CRYZ Enoyl reductase (ER) domain-containing protein in Felis catus

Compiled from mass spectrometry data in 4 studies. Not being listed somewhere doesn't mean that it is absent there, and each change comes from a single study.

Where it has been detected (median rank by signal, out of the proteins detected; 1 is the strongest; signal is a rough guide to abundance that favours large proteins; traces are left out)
oocytes  no. 230 of 3200 (1 study)
renal medulla  no. 340 of 2400 (1 study)
renal cortex  no. 440 of 2600 (1 study)
brain  no. 340 of 1300 (1 study)
skeletal muscle  no. 750 of 2100 (1 study)
connective tissue  no. 880 of 1800 (1 study)